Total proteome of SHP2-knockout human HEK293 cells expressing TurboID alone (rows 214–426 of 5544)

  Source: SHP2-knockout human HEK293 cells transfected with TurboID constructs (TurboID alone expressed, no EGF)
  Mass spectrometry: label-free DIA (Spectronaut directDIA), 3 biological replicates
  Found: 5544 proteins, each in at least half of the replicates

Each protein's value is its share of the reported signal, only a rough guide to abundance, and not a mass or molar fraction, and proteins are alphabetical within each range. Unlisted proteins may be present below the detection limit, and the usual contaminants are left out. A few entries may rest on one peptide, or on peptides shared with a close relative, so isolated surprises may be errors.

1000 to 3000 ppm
  HADHB (Trifunctional enzyme subunit beta, mitochondrial)
  LMAN1 (Protein ERGIC-53)

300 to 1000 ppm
  ACO2 (Aconitate hydratase, mitochondrial)
  AHNAK (Neuroblast differentiation-associated protein AHNAK)
  AKR1B1 (Aldo-keto reductase family 1 member B1)
  ALDH18A1 (Delta-1-pyrroline-5-carboxylate synthase)
  ALDH2 (Aldehyde dehydrogenase, mitochondrial)
  ALDH7A1 (Alpha-aminoadipic semialdehyde dehydrogenase)
  ANP32A (Acidic leucine-rich nuclear phosphoprotein 32 family member A)
  ANXA5 (Annexin A5)
  ANXA6 (Annexin A6)
  AP2B1 (AP-2 complex subunit beta)
  ARF1 (ADP-ribosylation factor 1)
  ATP1B3 (Sodium/potassium-transporting ATPase subunit beta-3)
  ATP2A2 (Sarcoplasmic/endoplasmic reticulum calcium ATPase 2)
  ATP5F1C (ATP synthase F(1) complex subunit gamma, mitochondrial)
  ATP5IF1 (ATPase inhibitor, mitochondrial)
  ATP5MG (ATP synthase F(0) complex subunit g, mitochondrial)
  ATP5PB (ATP synthase peripheral stalk subunit b, mitochondrial)
  ATP5PD (ATP synthase peripheral stalk subunit d, mitochondrial)
  ATP5PO (ATP synthase peripheral stalk subunit OSCP, mitochondrial)
  BCAP31 (B-cell receptor-associated protein 31)
  BLVRB (Flavin reductase (NADPH))
  BSG (Basigin)
  BTF3L4 (Transcription factor BTF3 homolog 4)
  BUB3 (Mitotic checkpoint protein BUB3)
  C1QBP (Complement component 1 Q subcomponent-binding protein, mitochondrial)
  CAND1 (Cullin-associated NEDD8-dissociated protein 1)
  CAP1 (Adenylyl cyclase-associated protein 1)
  CAPRIN1 (Caprin-1)
  CAPZB (F-actin-capping protein subunit beta)
  CBR1 (Carbonyl reductase [NADPH] 1)
  CCT2 (T-complex protein 1 subunit beta)
  CCT3 (T-complex protein 1 subunit gamma)
  CCT4 (T-complex protein 1 subunit delta)
  CCT5 (T-complex protein 1 subunit epsilon)
  CCT6A (T-complex protein 1 subunit zeta)
  CDC42 (Cell division control protein 42 homolog)
  COPB2 (Coatomer subunit beta')
  CPSF6 (Cleavage and polyadenylation specificity factor subunit 6)
  CRABP2 (Cellular retinoic acid-binding protein 2)
  CSE1L (Exportin-2)
  CYB5R3 (NADH-cytochrome b5 reductase 3)
  DDX21 (Nucleolar RNA helicase 2)
  DDX3X (ATP-dependent RNA helicase DDX3X)
  DEK (Protein DEK)
  DLD (Dihydrolipoyl dehydrogenase, mitochondrial)
  ECH1 (Delta(3,5)-Delta(2,4)-dienoyl-CoA isomerase, mitochondrial)
  ECHS1 (Enoyl-CoA hydratase, mitochondrial)
  EDF1 (Endothelial differentiation-related factor 1)
  EEF1D (Elongation factor 1-delta)
  EIF1AX (Eukaryotic translation initiation factor 1A, X-chromosomal)
  EIF2S3 (Eukaryotic translation initiation factor 2 subunit 3)
  EIF3D (Eukaryotic translation initiation factor 3 subunit D)
  EIF3H (Eukaryotic translation initiation factor 3 subunit H)
  EIF3I (Eukaryotic translation initiation factor 3 subunit I)
  EIF4A3 (Eukaryotic initiation factor 4A-III)
  EIF4G1 (Eukaryotic translation initiation factor 4 gamma 1)
  ELAVL1 (ELAV-like protein 1)
  ENO2 (Gamma-enolase)
  EPRS1 (Bifunctional glutamate/proline--tRNA ligase)
  ERLIN2 (Erlin-2)
  ERP29 (Endoplasmic reticulum resident protein 29)
  ESYT1 (Extended synaptotagmin-1)
  EWSR1 (RNA-binding protein EWS)
  FASN (Fatty acid synthase)
  FDXR (NADPH:adrenodoxin oxidoreductase, mitochondrial)
  FEN1 (Flap endonuclease 1)
  FKBP4 (Peptidyl-prolyl cis-trans isomerase FKBP4)
  FUBP1 (Far upstream element-binding protein 1)
  FUS (RNA-binding protein FUS)
  G3BP1 (Ras GTPase-activating protein-binding protein 1)
  GART (Trifunctional purine biosynthetic protein adenosine-3)
  GATD3 (Glutamine amidotransferase-like class 1 domain-containing protein 3, mitochondrial)
  GDI1 (Rab GDP dissociation inhibitor alpha)
  GSTO1 (Glutathione S-transferase omega-1)
  H1-0 (Histone H1.0)
  H1-10 (Histone H1.10)
  H1-2 (Histone H1.2)
  HADH (Hydroxyacyl-coenzyme A dehydrogenase, mitochondrial)
  HADHA (Trifunctional enzyme subunit alpha, mitochondrial)
  HINT1 (Adenosine 5'-monophosphoramidase HINT1)
  HNRNPA3 (Heterogeneous nuclear ribonucleoprotein A3)
  HNRNPAB (Heterogeneous nuclear ribonucleoprotein A/B)
  HNRNPL (Heterogeneous nuclear ribonucleoprotein L)
  HNRNPR (Heterogeneous nuclear ribonucleoprotein R)
  HPRT1 (Hypoxanthine-guanine phosphoribosyltransferase)
  HSD17B10 (3-hydroxyacyl-CoA dehydrogenase type-2)
  IDH2 (Isocitrate dehydrogenase [NADP], mitochondrial)
  IDH3A (Isocitrate dehydrogenase [NAD] subunit alpha, mitochondrial)
  IGF2BP1 (Insulin-like growth factor 2 mRNA-binding protein 1)
  IGF2BP3 (Insulin-like growth factor 2 mRNA-binding protein 3)
  ILF2 (Interleukin enhancer-binding factor 2)
  IMMT (MICOS complex subunit MIC60)
  KHDRBS1 (KH domain-containing, RNA-binding, signal transduction-associated protein 1)
  KIF5B (Kinesin-1 heavy chain)
  KRT19 (Keratin, type I cytoskeletal 19)
  LBR (Delta(14)-sterol reductase LBR)
  LMNB2 (Lamin-B2)
  LRRC59 (Leucine-rich repeat-containing protein 59)
  LUC7L (Putative RNA-binding protein Luc7-like 1)
  MAPRE1 (Microtubule-associated protein RP/EB family member 1)
  MATR3 (Matrin-3)
  MCM2 (DNA replication licensing factor MCM2)
  MCM3 (DNA replication licensing factor MCM3)
  MCM4 (DNA replication licensing factor MCM4)
  MCM5 (DNA replication licensing factor MCM5)
  MCM7 (DNA replication licensing factor MCM7)
  MIF (Macrophage migration inhibitory factor)
  MTHFD1 (C-1-tetrahydrofolate synthase, cytoplasmic)
  NACA (Nascent polypeptide-associated complex subunit alpha, muscle-specific form)
  NAXE (NAD(P)H-hydrate epimerase)
  NDUFA4 (Cytochrome c oxidase subunit NDUFA4)
  NIPSNAP1 (Protein NipSnap homolog 1)
  NME1 (Nucleoside diphosphate kinase A)
  NPEPPS (Puromycin-sensitive aminopeptidase)
  NUDC (Nuclear migration protein nudC)
  NUDT21 (Cleavage and polyadenylation specificity factor subunit 5)
  NUMA1 (Nuclear mitotic apparatus protein 1)
  NUP210 (Nuclear pore membrane glycoprotein 210)
  NUP93 (Nuclear pore complex protein Nup93)
  PCMT1 (Protein-L-isoaspartate(D-aspartate) O-methyltransferase)
  PDHA1 (Pyruvate dehydrogenase E1 component subunit alpha, somatic form, mitochondrial)
  PDHB (Pyruvate dehydrogenase E1 component subunit beta, mitochondrial)
  PGRMC2 (Membrane-associated progesterone receptor component 2)
  PHGDH (D-3-phosphoglycerate dehydrogenase)
  PHPT1 (14 kDa phosphohistidine phosphatase)
  PLEC (Plectin)
  PPIF (Peptidyl-prolyl cis-trans isomerase F, mitochondrial)
  PPP2R1A (Serine/threonine-protein phosphatase 2A 65 kDa regulatory subunit A alpha isoform)
  PRDX5 (Peroxiredoxin-5, mitochondrial)
  PRMT1 (Protein arginine N-methyltransferase 1)
  PRPF19 (Pre-mRNA-processing factor 19)
  PRPF8 (Pre-mRNA-processing-splicing factor 8)
  PSMA6 (Proteasome subunit alpha type-6)
  PSMB1 (Proteasome subunit beta type-1)
  PSMB2 (Proteasome subunit beta type-2)
  PSMB5 (Proteasome subunit beta type-5)
  PSPC1 (Paraspeckle component 1)
  PTGES3 (Prostaglandin E synthase 3)
  PUF60 (Poly(U)-binding-splicing factor PUF60)
  RAB14 (Ras-related protein Rab-14)
  RAD23B (UV excision repair protein RAD23 homolog B)
  RCN1 (Reticulocalbin-1)
  RHOC (Rho-related GTP-binding protein RhoC)
  RPL10 (Large ribosomal subunit protein uL16)
  RPL13A (Large ribosomal subunit protein uL13)
  RPL14 (Large ribosomal subunit protein eL14)
  RPL21 (Large ribosomal subunit protein eL21)
  RPL22 (Large ribosomal subunit protein eL22)
  RPL24 (Large ribosomal subunit protein eL24)
  RPL26 (Large ribosomal subunit protein uL24)
  RPL30 (Large ribosomal subunit protein eL30)
  RPL36 (Large ribosomal subunit protein eL36)
  RPL37A (Large ribosomal subunit protein eL43)
  RPL9 (Large ribosomal subunit protein uL6)
  RPN2 (Dolichyl-diphosphooligosaccharide--protein glycosyltransferase subunit 2)
  RPS10 (Small ribosomal subunit protein eS10)
  RPS12 (Small ribosomal subunit protein eS12)
  RPS15 (Small ribosomal subunit protein uS19)
  RPS23 (Small ribosomal subunit protein uS12)
  RPS25 (Small ribosomal subunit protein eS25)
  RPS27L (Ribosomal protein eS27-like)
  RUVBL1 (RuvB-like 1)
  RUVBL2 (RuvB-like 2)
  S100A11 (Protein S100-A11)
  SCP2 (Sterol carrier protein 2)
  SDHA (Succinate dehydrogenase [ubiquinone] flavoprotein subunit, mitochondrial)
  SEPTIN2 (Septin-2)
  SEPTIN7 (Septin-7)
  SERPINH1 (Serpin H1)
  SET (Protein SET)
  SF1 (Splicing factor 1)
  SF3B3 (Splicing factor 3B subunit 3)
  SNRNP70 (U1 small nuclear ribonucleoprotein 70 kDa)
  SNRPA (U1 small nuclear ribonucleoprotein A)
  SNRPD2 (Small nuclear ribonucleoprotein Sm D2)
  SOD2 (Superoxide dismutase [Mn], mitochondrial)
  SPTBN1 (Spectrin beta chain, non-erythrocytic 1)
  SRSF4 (Serine/arginine-rich splicing factor 4)
  SRSF7 (Serine/arginine-rich splicing factor 7)
  SSB (Lupus La protein)
  STMN1 (Stathmin)
  STOML2 (Stomatin-like protein 2, mitochondrial)
  SUB1 (Activated RNA polymerase II transcriptional coactivator p15)
  SUCLG1 (Succinate--CoA ligase [ADP/GDP-forming] subunit alpha, mitochondrial)
  SULT1A1 (Sulfotransferase 1A1)
  SUMO2 (Small ubiquitin-related modifier 2)
  SURF4 (Surfeit locus protein 4)
  SYNCRIP (Heterogeneous nuclear ribonucleoprotein Q)
  TALDO1 (Transaldolase)
  TCP1 (T-complex protein 1 subunit alpha)
  TFAM (Transcription factor A, mitochondrial)
  TMPO (Lamina-associated polypeptide 2, isoforms beta/gamma)
  TOP1 (DNA topoisomerase 1)
  TPP1 (Tripeptidyl-peptidase 1)
  TPR (Nucleoprotein TPR)
  TPT1 (Translationally-controlled tumor protein)
  TUBB2A (Tubulin beta-2A chain)
  TUFM (Elongation factor Tu, mitochondrial)
  TXNDC5 (Thioredoxin domain-containing protein 5)
  UBA2 (SUMO-activating enzyme subunit 2)
  UBE2L3 (Ubiquitin-conjugating enzyme E2 L3)
  UQCRC1 (Cytochrome b-c1 complex subunit 1, mitochondrial)
  VAPA (Vesicle-associated membrane protein-associated protein A)
  VDAC1 (Non-selective voltage-gated ion channel VDAC1)
  VDAC2 (Non-selective voltage-gated ion channel VDAC2)
  YBX3 (Y-box-binding protein 3)
  YWHAE (14-3-3 protein epsilon)
  YWHAG (14-3-3 protein gamma)
  YWHAH (14-3-3 protein eta)
  YWHAQ (14-3-3 protein theta)
  ZNF638 (Zinc finger protein 638)